TIGD5 (Tigger transposable element-derived protein 5) in Homo sapiens

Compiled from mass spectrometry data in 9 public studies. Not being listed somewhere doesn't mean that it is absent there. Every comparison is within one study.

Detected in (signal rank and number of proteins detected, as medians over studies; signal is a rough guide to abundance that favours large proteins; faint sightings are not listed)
• IMR-90 cells: #2700 of 8800 (1 study)
• HEK293 cells: #5500 of 8700 (1 study)
• D283 Med cells: #6300 of 9600 (1 study)
• 1321N1 cells: #7500 of 11000 (1 study)

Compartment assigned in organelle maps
• nucleus: NCI-H2009 cells
• high-density nucleosol, including ribosome: U251 cells

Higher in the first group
• WEHI-092 (10 µM, 6 h) vs DMSO, in human DLD-1 colorectal cancer cells: 1.5-fold (n=5)
• WEHI-092 (6 h) vs DMSO, in human DLD-1 colorectal adenocarcinoma cells: 1.5-fold (n=5)
• tamoxifen-resistant (TAMR) cells with 4-hydroxytamoxifen vs parental cells in normal medium, in human MCF7 breast cancer cells: 1.8-fold (n=3)

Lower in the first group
• DMAG-17 (3 days) vs untreated, in proliferative early-passage human IMR90 lung fibroblasts: quantified only in untreated (n=3)
• compound T (48 h) vs DMSO, in human NCI-H660 cells: 1.7-fold (n=3)